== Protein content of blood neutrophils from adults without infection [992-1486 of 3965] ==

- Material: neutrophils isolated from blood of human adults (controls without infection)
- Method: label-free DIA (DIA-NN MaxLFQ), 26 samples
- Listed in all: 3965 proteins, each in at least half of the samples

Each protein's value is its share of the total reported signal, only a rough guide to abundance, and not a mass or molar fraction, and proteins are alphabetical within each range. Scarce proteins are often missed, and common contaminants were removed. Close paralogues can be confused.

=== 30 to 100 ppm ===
gene,protein id,protein
ACAA1,P09110,"3-ketoacyl-CoA thiolase, peroxisomal"
ACAA2,P42765,"3-ketoacyl-CoA thiolase, mitochondrial"
ACAP2,Q15057,"Arf-GAP with coiled-coil, ANK repeat and PH domain-containing protein 2"
ACO2,Q99798,"Aconitate hydratase, mitochondrial"
ACOX1,Q15067,Peroxisomal acyl-coenzyme A oxidase 1
ADA2,Q9NZK5,Adenosine deaminase 2
ADAM10,O14672,Disintegrin and metalloproteinase domain-containing protein 10
ADAM8,P78325,Disintegrin and metalloproteinase domain-containing protein 8
ADAR,P55265,Double-stranded RNA-specific adenosine deaminase
ADGRE3,Q9BY15,Adhesion G protein-coupled receptor E3
ADGRE5,P48960,Adhesion G protein-coupled receptor E5
ADH5,P11766,Alcohol dehydrogenase class-3
ADRM1,Q16186,Proteasomal ubiquitin receptor ADRM1
AGA,P20933,N(4)-(beta-N-acetylglucosaminyl)-L-asparaginase
AIMP1,Q12904,Aminoacyl tRNA synthase complex-interacting multifunctional protein 1
AIP,O00170,AH receptor-interacting protein
AK1,P00568,Adenylate kinase isoenzyme 1
ALDH16A1,Q8IZ83,Aldehyde dehydrogenase family 16 member A1
ALDH1A1,P00352,Aldehyde dehydrogenase 1A1
ALDH4A1,P30038,"Delta-1-pyrroline-5-carboxylate dehydrogenase, mitochondrial"
ALDH9A1,P49189,4-trimethylaminobutyraldehyde dehydrogenase
ALYREF,Q86V81,THO complex subunit 4
AMPD2,Q01433,AMP deaminase 2
ANO10,Q9NW15,Anoctamin-10
ANXA2,P07355,Annexin A2
AP1G1,O43747,AP-1 complex subunit gamma-1
AP1G2,O75843,AP-1 complex subunit gamma-like 2
AP1M1,Q9BXS5,AP-1 complex subunit mu-1
API5,Q9BZZ5,Apoptosis inhibitor 5
ARHGAP30,Q7Z6I6,Rho GTPase-activating protein 30
ARHGEF2,Q92974,Rho guanine nucleotide exchange factor 2
ARPC5L,Q9BPX5,Actin-related protein 2/3 complex subunit 5-like protein
ATL3,Q6DD88,Atlastin-3
ATP5F1C,P36542,"ATP synthase F(1) complex subunit gamma, mitochondrial"
ATP5MK,Q96IX5,"ATP synthase F(0) complex subunit k, mitochondrial"
ATP5PB,P24539,"ATP synthase peripheral stalk subunit b, mitochondrial"
ATP5PD,O75947,"ATP synthase peripheral stalk subunit d, mitochondrial"
ATP5PO,P48047,"ATP synthase peripheral stalk subunit OSCP, mitochondrial"
ATP6V0A1,Q93050,V-type proton ATPase 116 kDa subunit a 1
ATP6V1C1,P21283,V-type proton ATPase subunit C 1
ATP6V1H,Q9UI12,V-type proton ATPase subunit H
ATP8A1,Q9Y2Q0,Phospholipid-transporting ATPase IA
BAG6,P46379,Large proline-rich protein BAG6
BCL2L13,Q9BXK5,Bcl-2-like protein 13
BDH1,Q02338,"D-beta-hydroxybutyrate dehydrogenase, mitochondrial"
BLMH,Q13867,Bleomycin hydrolase
BPGM,P07738,Bisphosphoglycerate mutase
BRD4,O60885,Bromodomain-containing protein 4
BRK1,Q8WUW1,Protein BRICK1
BTF3L4,Q96K17,Transcription factor BTF3 homolog 4
BUB3,O43684,Mitotic checkpoint protein BUB3
BZW1,Q7L1Q6,eIF5-mimic protein 2
C11orf54,Q9H0W9,Ester hydrolase C11orf54
CA3,P07451,Carbonic anhydrase 3
CAMK2G,Q13555,Calcium/calmodulin-dependent protein kinase type II subunit gamma
CARD16,Q5EG05,Caspase recruitment domain-containing protein 16
CARHSP1,Q9Y2V2,Calcium-regulated heat-stable protein 1
CARS1,P49589,"Cysteine--tRNA ligase, cytoplasmic"
CASP1,P29466,Caspase-1
CASP6,P55212,Caspase-6
CBFB,Q13951,Core-binding factor subunit beta
CBL,P22681,E3 ubiquitin-protein ligase CBL
CBR1,P16152,Carbonyl reductase [NADPH] 1
CBX1,P83916,Chromobox protein homolog 1
CCAR2,Q8N163,Cell cycle and apoptosis regulator protein 2
CCDC22,O60826,Coiled-coil domain-containing protein 22
CCS,O14618,Copper chaperone for superoxide dismutase
CELF2,O95319,CUGBP Elav-like family member 2
CFD,P00746,Complement factor D
CHCHD2,Q9Y6H1,Coiled-coil-helix-coiled-coil-helix domain-containing protein 2
CHMP1B,Q7LBR1,Charged multivesicular body protein 1b
CHMP2A,O43633,Charged multivesicular body protein 2a
CHMP2B,Q9UQN3,Charged multivesicular body protein 2b
CHMP3,Q9Y3E7,Charged multivesicular body protein 3
CHMP5,Q9NZZ3,Charged multivesicular body protein 5
CHP1,Q99653,Calcineurin B homologous protein 1
CIB1,Q99828,Calcium and integrin-binding protein 1
CLEC5A,Q9NY25,C-type lectin domain family 5 member A
CLTB,P09497,Clathrin light chain B
CNDP2,Q96KP4,Cytosolic non-specific dipeptidase
CNPY2,Q9Y2B0,Protein canopy homolog 2
CNPY3,Q9BT09,Protein canopy homolog 3
COMMD4,Q9H0A8,COMM domain-containing protein 4
COPG1,Q9Y678,Coatomer subunit gamma-1
COPS4,Q9BT78,COP9 signalosome complex subunit 4
COPZ1,P61923,Coatomer subunit zeta-1
CORO1B,Q9BR76,Coronin-1B
COX5A,P20674,"Cytochrome c oxidase subunit 5A, mitochondrial"
COX6B1,P14854,Cytochrome c oxidase subunit 6B1
COX7A2,P14406,"Cytochrome c oxidase subunit 7A2, mitochondrial"
CPNE2,Q96FN4,Copine-2
CPSF6,Q16630,Cleavage and polyadenylation specificity factor subunit 6
CREB1,P16220,Cyclic AMP-responsive element-binding protein 1
CRISPLD2,Q9H0B8,Cysteine-rich secretory protein LCCL domain-containing 2
CRKL,P46109,Crk-like protein
CRLF3,Q8IUI8,Cytokine receptor-like factor 3
CSE1L,P55060,Exportin-2
CSNK2A1,P68400,Casein kinase II subunit alpha
CSNK2B,P67870,Casein kinase II subunit beta
CSRP1,P21291,Cysteine and glycine-rich protein 1
CSTB,P04080,Cystatin-B
CTBP2/CTBP1,P56545,C-terminal-binding protein 2
CTSB,P07858,Cathepsin B
CXCR2,P25025,C-X-C chemokine receptor type 2
CYBRD1,Q53TN4,Plasma membrane ascorbate-dependent reductase CYBRD1
CYC1,P08574,"Cytochrome c1, heme protein, mitochondrial"
CYTH1,Q15438,Cytohesin-1
CZIB,Q9NWV4,CXXC motif containing zinc binding protein
DARS1,P14868,"Aspartate--tRNA ligase, cytoplasmic"
DBI,P07108,Acyl-CoA-binding protein
DCPS,Q96C86,m7GpppX diphosphatase
DCTN1,Q14203,Dynactin subunit 1
DCTN3,O75935,Dynactin subunit 3
DCXR,Q7Z4W1,L-xylulose reductase
DDB1,Q16531,DNA damage-binding protein 1
DDI2,Q5TDH0,Protein DDI1 homolog 2
DDRGK1,Q96HY6,DDRGK domain-containing protein 1
DDX1,Q92499,ATP-dependent RNA helicase DDX1
DDX3X/DDX3Y,O00571,ATP-dependent RNA helicase DDX3X
DECR1,Q16698,"2,4-dienoyl-CoA reductase [(3E)-enoyl-CoA-producing], mitochondrial"
DGKA,P23743,Diacylglycerol kinase alpha
DHX15,O43143,ATP-dependent RNA helicase DHX15
DIAPH2,O60879,Protein diaphanous homolog 2
DLST,P36957,"Dihydrolipoyllysine-residue succinyltransferase component of 2-oxoglutarate dehydrogenase complex, mitochondrial"
DNAJA2,O60884,DnaJ homolog subfamily A member 2
DNAJC3,Q13217,DnaJ homolog subfamily C member 3
DNAJC9,Q8WXX5,DnaJ homolog subfamily C member 9
DNM1L,O00429,Dynamin-1-like protein
DNPH1,O43598,5-hydroxymethyl-dUMP N-hydrolase
DOCK8,Q8NF50,Dedicator of cytokinesis protein 8
DR1,Q01658,Protein Dr1
DRG1,Q9Y295,Developmentally-regulated GTP-binding protein 1
DTYMK,P23919,Thymidylate kinase
DYNC1I2,Q13409,Cytoplasmic dynein 1 intermediate chain 2
ECH1,Q13011,"Delta(3,5)-Delta(2,4)-dienoyl-CoA isomerase, mitochondrial"
EEF1E1,O43324,Eukaryotic translation elongation factor 1 epsilon-1
EFTUD2,Q15029,116 kDa U5 small nuclear ribonucleoprotein component
EIF2AK2,P19525,"Interferon-induced, double-stranded RNA-activated protein kinase"
EIF2S2,P20042,Eukaryotic translation initiation factor 2 subunit 2
EIF2S3,P41091,Eukaryotic translation initiation factor 2 subunit 3
EIF3A,Q14152,Eukaryotic translation initiation factor 3 subunit A
EIF3CL/EIF3C,B5ME19,Eukaryotic translation initiation factor 3 subunit C-like protein
EIF3E,P60228,Eukaryotic translation initiation factor 3 subunit E
EIF3H,O15372,Eukaryotic translation initiation factor 3 subunit H
EIF3L,Q9Y262,Eukaryotic translation initiation factor 3 subunit L
EIF4A2,Q14240,Eukaryotic initiation factor 4A-II
EIF4E,P06730,Eukaryotic translation initiation factor 4E
EIF4G2,P78344,Eukaryotic translation initiation factor 4 gamma 2
EIF4H,Q15056,Eukaryotic translation initiation factor 4H
EIF5,P55010,Eukaryotic translation initiation factor 5
ELAVL1,Q15717,ELAV-like protein 1
ELOB,Q15370,Elongin-B
ELOC,Q15369,Elongin-C
EML2,O95834,Echinoderm microtubule-associated protein-like 2
EML4,Q9HC35,Echinoderm microtubule-associated protein-like 4
ENSA,O43768,Alpha-endosulfine
EPRS1,P07814,Bifunctional glutamate/proline--tRNA ligase
EPS15,P42566,Epidermal growth factor receptor substrate 15
ERAP1,Q9NZ08,Endoplasmic reticulum aminopeptidase 1
ERLIN1,O75477,Erlin-1
ESYT1,Q9BSJ8,Extended synaptotagmin-1
ESYT2,A0FGR8,Extended synaptotagmin-2
ETF1,P62495,Eukaryotic peptide chain release factor subunit 1
ETFA,P13804,"Electron transfer flavoprotein subunit alpha, mitochondrial"
EXOC4,Q96A65,Exocyst complex component 4
F11R,Q9Y624,Junctional adhesion molecule A
FAM107B,Q9H098,Protein FAM107B
FARSB,Q9NSD9,Phenylalanine--tRNA ligase beta subunit
FBP1,P09467,"Fructose-1,6-bisphosphatase 1"
FGA,P02671,Fibrinogen alpha chain
FGL2,Q14314,Fibroleukin
FNBP1,Q96RU3,Formin-binding protein 1
FPR2,P25090,N-formyl peptide receptor 2
FYB1,O15117,FYN-binding protein 1
GALNS,P34059,N-acetylgalactosamine-6-sulfatase
GAPVD1,Q14C86,GTPase-activating protein and VPS9 domain-containing protein 1
GARS1,P41250,Glycine--tRNA ligase
GART,P22102,Trifunctional purine biosynthetic protein adenosine-3
GATD3,P0DPI2,"Glutamine amidotransferase-like class 1 domain-containing protein 3, mitochondrial"
GFUS,Q13630,GDP-L-fucose synthase
GIT2,Q14161,ARF GTPase-activating protein GIT2
GLB1,P16278,Beta-galactosidase
GLRX3,O76003,Glutaredoxin-3
GLTP,Q9NZD2,Glycolipid transfer protein
GLUD1,P00367,"Glutamate dehydrogenase 1, mitochondrial"
GM2A,P17900,Ganglioside GM2 activator
GMIP,Q9P107,GEM-interacting protein
GMPPA,Q96IJ6,Mannose-1-phosphate guanylyltransferase regulatory subunit alpha
GMPPB,Q9Y5P6,Mannose-1-phosphate guanylyltransferase catalytic subunit beta
GNAS,Q5JWF2,Guanine nucleotide-binding protein G(s) subunit alpha isoforms XLas
GNG10,P50151,Guanine nucleotide-binding protein G(I)/G(S)/G(O) subunit gamma-10
GNG5,P63218,Guanine nucleotide-binding protein G(I)/G(S)/G(O) subunit gamma-5
GNG7,O60262,Guanine nucleotide-binding protein G(I)/G(S)/G(O) subunit gamma-7
GOLGA3,Q08378,Golgin subfamily A member 3
GORASP2,Q9H8Y8,Golgi reassembly-stacking protein 2
GOT1,P17174,"Aspartate aminotransferase, cytoplasmic"
GOT2,P00505,"Aspartate aminotransferase, mitochondrial"
GPD2,P43304,"Glycerol-3-phosphate dehydrogenase, mitochondrial"
GPS1,Q13098,COP9 signalosome complex subunit 1
GRK6,P43250,G protein-coupled receptor kinase 6
GUSB,P08236,Beta-glucuronidase
HADH,Q16836,"Hydroxyacyl-coenzyme A dehydrogenase, mitochondrial"
HAGH,Q16775,"Hydroxyacylglutathione hydrolase, mitochondrial"
HARS1,P12081,"Histidine--tRNA ligase, cytoplasmic"
HCFC1,P51610,Host cell factor 1
HIDE1,A8MVS5,Protein HIDE1
HIP1,O00291,Huntingtin-interacting protein 1
HLA-B,P01889,"HLA class I histocompatibility antigen, B alpha chain"
HM13,Q8TCT9,Signal peptide peptidase
HNRNPA0,Q13151,Heterogeneous nuclear ribonucleoprotein A0
HNRNPDL,O14979,Heterogeneous nuclear ribonucleoprotein D-like
HNRNPR,O43390,Heterogeneous nuclear ribonucleoprotein R
HNRNPUL1,Q9BUJ2,Heterogeneous nuclear ribonucleoprotein U-like protein 1
HPCAL1,P37235,Hippocalcin-like protein 1
HSDL2,Q6YN16,Hydroxysteroid dehydrogenase-like protein 2
HTATIP2,Q9BUP3,Protein HTATIP2
HYOU1,Q9Y4L1,Hypoxia up-regulated protein 1
IAH1,Q2TAA2,Isoamyl acetate-hydrolyzing esterase 1 homolog
IARS1,P41252,"Isoleucine--tRNA ligase, cytoplasmic"
IDE,P14735,Insulin-degrading enzyme
IGF2R,P11717,Cation-independent mannose-6-phosphate receptor
IGHA1,P01876,Immunoglobulin heavy constant alpha 1
ILK,Q13418,Scaffold protein ILK
IMMT,Q16891,MICOS complex subunit MIC60
IMPA2,O14732,Inositol monophosphatase 2
IMPDH1,P20839,Inosine-5'-monophosphate dehydrogenase 1
IPO5,O00410,Importin-5
ISOC1,Q96CN7,Isochorismatase domain-containing protein 1
ITGA2B,P08514,Integrin alpha-IIb
ITGAL,P20701,Integrin alpha-L
ITGAX,P20702,Integrin alpha-X
ITGB1,P05556,Integrin beta-1
ITPRIP,Q8IWB1,"Inositol 1,4,5-trisphosphate receptor-interacting protein"
JPT1,Q9UK76,Jupiter microtubule associated homolog 1
KCNAB2,Q13303,Voltage-gated potassium channel subunit beta-2
KIAA0513,O60268,Uncharacterized protein KIAA0513
KLC4,Q9NSK0,Kinesin light chain 4
LAMTOR3,Q9UHA4,Ragulator complex protein LAMTOR3
LANCL1,O43813,Glutathione S-transferase LANCL1
LAP3,P28838,Cytosol aminopeptidase
LPGAT1,Q92604,Acyl-CoA:lysophosphatidylglycerol acyltransferase 1
LRRC57,Q8N9N7,Leucine-rich repeat-containing protein 57
LRRK2,Q5S007,Leucine-rich repeat serine/threonine-protein kinase 2
LSM4,Q9Y4Z0,U6 snRNA-associated Sm-like protein LSm4
LSM6,P62312,U6 snRNA-associated Sm-like protein LSm6
LTB4R,Q15722,Leukotriene B4 receptor 1
LTC4S,Q16873,Leukotriene C4 synthase
LXN,Q9BS40,Latexin
LYPLA2,O95372,Acyl-protein thioesterase 2
LZIC,Q8WZA0,Protein LZIC
MANF,P55145,Mesencephalic astrocyte-derived neurotrophic factor
MAPKAPK3,Q16644,MAP kinase-activated protein kinase 3
MARCKS,P29966,Myristoylated alanine-rich C-kinase substrate
MARS1,P56192,"Methionine--tRNA ligase, cytoplasmic"
MAT2B,Q9NZL9,Methionine adenosyltransferase 2 subunit beta
MATR3,P43243,Matrin-3
MBNL1,Q9NR56,Muscleblind-like protein 1
MCTS1,Q9ULC4,Malignant T-cell-amplified sequence 1
MCU,Q8NE86,"Calcium uniporter protein, mitochondrial"
MECP2,P51608,Methyl-CpG-binding protein 2
MIEN1,Q9BRT3,Migration and invasion enhancer 1
MME,P08473,Neprilysin
MOGS,Q13724,Mannosyl-oligosaccharide glucosidase
MPDU1,O75352,Mannose-P-dolichol utilization defect 1 protein
MPST,P25325,3-mercaptopyruvate sulfurtransferase
MTAP,Q13126,S-methyl-5'-thioadenosine phosphorylase
MYCBP,Q99417,c-Myc-binding protein
MYO15A,Q9UKN7,Unconventional myosin-XV
MYO9B,Q13459,Unconventional myosin-IXb
NACA,E9PAV3,"Nascent polypeptide-associated complex subunit alpha, muscle-specific form"
NBEAL2,Q6ZNJ1,Neurobeachin-like protein 2
NCK1,P16333,SH2/SH3 adapter protein NCK1
NCSTN,Q92542,Nicastrin
NDUFV2,P19404,"NADH dehydrogenase [ubiquinone] flavoprotein 2, mitochondrial"
NECAP2,Q9NVZ3,Adaptin ear-binding coat-associated protein 2
NFKB1,P19838,Nuclear factor NF-kappa-B p105 subunit
NIT1,Q86X76,Deaminated glutathione amidase
NMI,Q13287,N-myc-interactor
NNT,Q13423,"NAD(P) transhydrogenase, mitochondrial"
NUCB2,P80303,Nucleobindin-2
NUDT21,O43809,Cleavage and polyadenylation specificity factor subunit 5
NUDT3,O95989,Diphosphoinositol polyphosphate phosphohydrolase 1
NUDT5,Q9UKK9,ADP-sugar pyrophosphatase
NUP50,Q9UKX7,Nuclear pore complex protein Nup50
NUP93,Q8N1F7,Nuclear pore complex protein Nup93
OSBPL8,Q9BZF1,Oxysterol-binding protein-related protein 8
OTULINL,Q9NUU6,Inactive ubiquitin thioesterase OTULINL
PABPN1,Q86U42,Polyadenylate-binding protein 2
PACS1,Q6VY07,Phosphofurin acidic cluster sorting protein 1
PAK1,Q13153,Serine/threonine-protein kinase PAK 1
PARP4,Q9UKK3,Protein mono-ADP-ribosyltransferase PARP4
PCNA,P12004,Proliferating cell nuclear antigen
PCNP,Q8WW12,PEST proteolytic signal-containing nuclear protein
PCYOX1,Q9UHG3,Prenylcysteine oxidase 1
PCYT1A,P49585,Choline-phosphate cytidylyltransferase A
PDAP1,Q13442,28 kDa heat- and acid-stable phosphoprotein
PDHB,P11177,"Pyruvate dehydrogenase E1 component subunit beta, mitochondrial"
PDLIM7,Q9NR12,PDZ and LIM domain protein 7
PFDN1,O60925,Prefoldin subunit 1
PFDN2,Q9UHV9,Prefoldin subunit 2
PFDN6,O15212,Prefoldin subunit 6
PGRMC2,O15173,Membrane-associated progesterone receptor component 2
PHKB,Q93100,Phosphorylase b kinase regulatory subunit beta
PICALM,Q13492,Phosphatidylinositol-binding clathrin assembly protein
PLPBP,O94903,Pyridoxal phosphate homeostasis protein
PML,P29590,Protein PML
POR,P16435,NADPH--cytochrome P450 reductase
PPID,Q08752,Peptidyl-prolyl cis-trans isomerase D
PPIH,O43447,Peptidyl-prolyl cis-trans isomerase H
PPIP5K2,O43314,Inositol hexakisphosphate and diphosphoinositol-pentakisphosphate kinase 2
PPM1A,P35813,Protein phosphatase 1A
PPM1F,P49593,Protein phosphatase 1F
PPP1R18,Q6NYC8,Phostensin
PPP1R3D,O95685,Protein phosphatase 1 regulatory subunit 3D
PPP1R7,Q15435,Protein phosphatase 1 regulatory subunit 7
PPP2R2A,P63151,Serine/threonine-protein phosphatase 2A 55 kDa regulatory subunit B alpha isoform
PPP2R5A,Q15172,Serine/threonine-protein phosphatase 2A 56 kDa regulatory subunit alpha isoform
PPP4R1,Q8TF05,Serine/threonine-protein phosphatase 4 regulatory subunit 1
PPP6C,O00743,Serine/threonine-protein phosphatase 6 catalytic subunit
PPP6R1,Q9UPN7,Serine/threonine-protein phosphatase 6 regulatory subunit 1
PRDX4,Q13162,Peroxiredoxin-4
PREP,P48147,Prolyl endopeptidase
PRKAR2A,P13861,cAMP-dependent protein kinase type II-alpha regulatory subunit
PRKCB,P05771,Protein kinase C beta type
PRPF19,Q9UMS4,Pre-mRNA-processing factor 19
PRPF40A,O75400,Pre-mRNA-processing factor 40 homolog A
PRPF8,Q6P2Q9,Pre-mRNA-processing-splicing factor 8
PRPS1,P60891,Ribose-phosphate pyrophosphokinase 1
PRSS57,Q6UWY2,Serine protease 57
PSMB10,P40306,Proteasome subunit beta type-10
PSMB6,P28072,Proteasome subunit beta type-6
PSMB7,Q99436,Proteasome subunit beta type-7
PSMC6,P62333,26S proteasome regulatory subunit 10B
PSMD1,Q99460,26S proteasome non-ATPase regulatory subunit 1
PSMD12,O00232,26S proteasome non-ATPase regulatory subunit 12
PSMD2,Q13200,26S proteasome non-ATPase regulatory subunit 2
PSMD3,O43242,26S proteasome non-ATPase regulatory subunit 3
PSMD5,Q16401,26S proteasome non-ATPase regulatory subunit 5
PSMD6,Q15008,26S proteasome non-ATPase regulatory subunit 6
PSPC1,Q8WXF1,Paraspeckle component 1
PTPN12,Q05209,Tyrosine-protein phosphatase non-receptor type 12
PTPN7,P35236,Tyrosine-protein phosphatase non-receptor type 7
PTPRE,P23469,Receptor-type tyrosine-protein phosphatase epsilon
PUF60,Q9UHX1,Poly(U)-binding-splicing factor PUF60
PURA,Q00577,Transcriptional activator protein Pur-alpha
PXN,P49023,Paxillin
QARS1,P47897,Glutamine--tRNA ligase
QDPR,P09417,Dihydropteridine reductase
RAB2A/RAB2B,P61019,Ras-related protein Rab-2A
RAB35,Q15286,Ras-related protein Rab-35
RAB44,Q7Z6P3,Ras-related protein Rab-44
RAB4B,P61018,Ras-related protein Rab-4B
RAB5A,P20339,Ras-related protein Rab-5A
RAB6A,P20340,Ras-related protein Rab-6A
RACK1,P63244,Small ribosomal subunit protein RACK1
RAD23A,P54725,UV excision repair protein RAD23 homolog A
RAP1GAP2,Q684P5,Rap1 GTPase-activating protein 2
RARS1,P54136,"Arginine--tRNA ligase, cytoplasmic"
RASAL3,Q86YV0,RAS protein activator like-3
RASGRP2,Q7LDG7,RAS guanyl-releasing protein 2
RASSF5,Q8WWW0,Ras association domain-containing protein 5
RBBP4,Q09028,Histone-binding protein RBBP4
RBM14,Q96PK6,RNA-binding protein 14
RBM39,Q14498,RNA-binding protein 39
RCC2,Q9P258,Protein RCC2
REEP5,Q00765,Receptor expression-enhancing protein 5
RIN3,Q8TB24,Ras and Rab interactor 3
RIPOR2,Q9Y4F9,Rho family-interacting cell polarization regulator 2
RPA2,P15927,Replication protein A 32 kDa subunit
RPL11,P62913,Large ribosomal subunit protein uL5
RPL13,P26373,Large ribosomal subunit protein eL13
RPL14,P50914,Large ribosomal subunit protein eL14
RPL15,P61313,Large ribosomal subunit protein eL15
RPL18,Q07020,Large ribosomal subunit protein eL18
RPL23,P62829,Large ribosomal subunit protein uL14
RPL27,P61353,Large ribosomal subunit protein eL27
RPL29,P47914,Large ribosomal subunit protein eL29
RPL31,P62899,Large ribosomal subunit protein eL31
RPL35,P42766,Large ribosomal subunit protein uL29
RPL5,P46777,Large ribosomal subunit protein uL18
RPL7,P18124,Large ribosomal subunit protein uL30
RPL8,P62917,Large ribosomal subunit protein uL2
RPLP0,P05388,Large ribosomal subunit protein uL10
RPS17,P08708,Small ribosomal subunit protein eS17
RPS19,P39019,Small ribosomal subunit protein eS19
RPS23,P62266,Small ribosomal subunit protein uS12
RPS28,P62857,Small ribosomal subunit protein eS28
RPS6KA1,Q15418,Ribosomal protein S6 kinase alpha-1
RPS6KA3,P51812,Ribosomal protein S6 kinase alpha-3
RPS7,P62081,Small ribosomal subunit protein eS7
SAMHD1,Q9Y3Z3,Deoxynucleoside triphosphate triphosphohydrolase SAMHD1
SAP18,O00422,Histone deacetylase complex subunit SAP18
SDHB,P21912,"Succinate dehydrogenase [ubiquinone] iron-sulfur subunit, mitochondrial"
SEC11A,P67812,Signal peptidase complex catalytic subunit SEC11A
SEC13,P55735,Protein SEC13 homolog
SEC24C,P53992,Protein transport protein Sec24C
SEC31A,O94979,Protein transport protein Sec31A
SEPHS1,P49903,"Selenide, water dikinase 1"
SERPINB8,P50452,Serpin B8
SF3A3,Q12874,Splicing factor 3A subunit 3
SF3B3,Q15393,Splicing factor 3B subunit 3
SH3GLB1,Q9Y371,Endophilin-B1
SH3GLB2,Q9NR46,Endophilin-B2
SLC15A4,Q8N697,Solute carrier family 15 member 4
SLC25A11,Q02978,Mitochondrial 2-oxoglutarate/malate carrier protein
SLC44A1,Q8WWI5,Choline transporter-like protein 1
SMC1A,Q14683,Structural maintenance of chromosomes protein 1A
SMC3,Q9UQE7,Structural maintenance of chromosomes protein 3
SMCHD1,A6NHR9,Structural maintenance of chromosomes flexible hinge domain-containing protein 1
SND1,Q7KZF4,Staphylococcal nuclease domain-containing protein 1
SNRPA,P09012,U1 small nuclear ribonucleoprotein A
SNRPA1,P09661,U2 small nuclear ribonucleoprotein A'
SNRPD1,P62314,Small nuclear ribonucleoprotein Sm D1
SNRPGP15/SNRPG,A8MWD9,Putative small nuclear ribonucleoprotein G-like protein 15
SNU13,P55769,NHP2-like protein 1
SNX1,Q13596,Sorting nexin-1
SNX12,Q9UMY4,Sorting nexin-12
SNX18,Q96RF0,Sorting nexin-18
SNX6,Q9UNH7,Sorting nexin-6
SORD,Q00796,Sorbitol dehydrogenase
SORL1,Q92673,Sortilin-related receptor
SPCS3,P61009,Signal peptidase complex subunit 3
SRSF11,Q05519,Serine/arginine-rich splicing factor 11
SRSF9,Q13242,Serine/arginine-rich splicing factor 9
SSBP1,Q04837,"Single-stranded DNA-binding protein, mitochondrial"
SSR4,P51571,Translocon-associated protein subunit delta
STAT1,P42224,Signal transducer and activator of transcription 1-alpha/beta
STAT3,P40763,Signal transducer and activator of transcription 3
STAT5A/STAT5B,P42229,Signal transducer and activator of transcription 5A
STIM1,Q13586,Stromal interaction molecule 1
STK38,Q15208,Serine/threonine-protein kinase 38
STRN,O43815,Striatin
STT3A,P46977,Dolichyl-diphosphooligosaccharide--protein glycosyltransferase subunit STT3A
STT3B,Q8TCJ2,Dolichyl-diphosphooligosaccharide--protein glycosyltransferase subunit STT3B
STX11,O75558,Syntaxin-11
STX3,Q13277,Syntaxin-3
STXBP3,O00186,Syntaxin-binding protein 3
SULT1B1,O43704,Sulfotransferase 1B1
SVIP,Q8NHG7,Small VCP/p97-interacting protein
SWAP70,Q9UH65,Switch-associated protein 70
SYNE1,Q8NF91,Nesprin-1
SYNGR1,O43759,Synaptogyrin-1
SYTL1,Q8IYJ3,Synaptotagmin-like protein 1
TAOK3,Q9H2K8,Serine/threonine-protein kinase TAO3
TARS1,P26639,"Threonine--tRNA ligase 1, cytoplasmic"
TBC1D10C,Q8IV04,Carabin
TBCB,Q99426,Tubulin-folding cofactor B
TBXAS1,P24557,Thromboxane-A synthase
TES,Q9UGI8,Testin
TFG,Q92734,Protein TFG
THBS1,P07996,Thrombospondin-1
THRAP3,Q9Y2W1,Thyroid hormone receptor-associated protein 3
TIPRL,O75663,TIP41-like protein
TM9SF2,Q99805,Transmembrane 9 superfamily member 2
TMCO1,Q9UM00,Calcium load-activated calcium channel
TMED10,P49755,Transmembrane emp24 domain-containing protein 10
TMED5,Q9Y3A6,Transmembrane emp24 domain-containing protein 5
TMED9,Q9BVK6,Transmembrane emp24 domain-containing protein 9
TMEM33,P57088,Transmembrane protein 33
TMEM43,Q9BTV4,Transmembrane protein 43
TNFAIP8,O95379,Tumor necrosis factor alpha-induced protein 8
TNPO1,Q92973,Transportin-1
TOP2B,Q02880,DNA topoisomerase 2-beta
TP53I11,O14683,Tumor protein p53-inducible protein 11
TP53I3,Q53FA7,Quinone oxidoreductase PIG3
TPP2,P29144,Tripeptidyl-peptidase 2
TPR,P12270,Nucleoprotein TPR
TRA2B,P62995,Transformer-2 protein homolog beta
TRIM21,P19474,E3 ubiquitin-protein ligase TRIM21
TRIM25,Q14258,E3 ubiquitin/ISG15 ligase TRIM25
TSG101,Q99816,Tumor susceptibility gene 101 protein
TSNAX,Q99598,Translin-associated protein X
TSPAN14,Q8NG11,Tetraspanin-14
TXNDC5,Q8NBS9,Thioredoxin domain-containing protein 5
TXNRD1,Q16881,"Thioredoxin reductase 1, cytoplasmic"
UBA2,Q9UBT2,SUMO-activating enzyme subunit 2
UBA6,A0AVT1,Ubiquitin-like modifier-activating enzyme 6
UBA7,P41226,Ubiquitin-like modifier-activating enzyme 7
UBE2I,P63279,SUMO-conjugating enzyme UBC9
UBE2V2,Q15819,Ubiquitin-conjugating enzyme E2 variant 2
UBQLN4/UBQLN1,Q9NRR5,Ubiquilin-4
UCHL5,Q9Y5K5,Ubiquitin carboxyl-terminal hydrolase isozyme L5
UFD1,Q92890,Ubiquitin recognition factor in ER-associated degradation protein 1
UGGT1,Q9NYU2,UDP-glucose:glycoprotein glucosyltransferase 1
UQCRC1,P31930,"Cytochrome b-c1 complex subunit 1, mitochondrial"
USP15,Q9Y4E8,Ubiquitin carboxyl-terminal hydrolase 15
VAMP2/VAMP3,P63027,Vesicle-associated membrane protein 2
VDAC3,Q9Y277,Non-selective voltage-gated ion channel VDAC3
VPS25,Q9BRG1,Vacuolar protein-sorting-associated protein 25
VPS4A,Q9UN37,Vacuolar protein sorting-associated protein 4A
VSIR,Q9H7M9,V-type immunoglobulin domain-containing suppressor of T-cell activation
WDR81,Q562E7,WD repeat-containing protein 81
XPNPEP1,Q9NQW7,Xaa-Pro aminopeptidase 1
XPO1,O14980,Exportin-1
YBX3/YBX1,P16989,Y-box-binding protein 3